# Fjoh_0404 – RagB/SusD domain protein, Flavobacterium johnsoniae [A5FMX2]

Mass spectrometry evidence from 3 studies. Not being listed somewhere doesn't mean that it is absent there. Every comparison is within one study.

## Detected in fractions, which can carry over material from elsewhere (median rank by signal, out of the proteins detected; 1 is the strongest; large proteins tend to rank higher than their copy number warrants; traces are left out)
- cultured cells, outer membrane  rank 2 of 1800 (1 study)
- cultured cells, membranes  rank 16 of 1700 (2 studies, 11 to 21)
- cultured cells, culture medium  rank 53 of 1200 (1 study)
- cultured cells, soluble fraction  rank 200 of 2400 (1 study)

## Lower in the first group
- BamA depletion (aTC removed 6 h) vs BamA induced (with aTC) [membranes of Flavobacterium johnsoniae UW101 bamA depletion strain grown in CYE medium]: 1.8x (n=3)